== Pleurotus ostreatus HTH cro/C1-type domain-containing protein (PLEOSDRAFT_1061383) ==

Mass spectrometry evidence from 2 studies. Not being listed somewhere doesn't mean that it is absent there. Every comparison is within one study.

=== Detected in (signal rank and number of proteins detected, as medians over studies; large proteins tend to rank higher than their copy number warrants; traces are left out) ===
cultured cells  no. 1100 of 3500 (2 studies, 750 to 1500)

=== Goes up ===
xylose only vs glucose only as carbon source — Pleurotus ostreatus mycelium grown in submerged culture — 1.9x (n=2)
70% glucose/30% xylose vs glucose only as carbon source — Pleurotus ostreatus mycelium grown in submerged culture — 1.6x (n=2)
30% glucose/70% xylose vs glucose only as carbon source — Pleurotus ostreatus mycelium grown in submerged culture — 1.6x (n=2)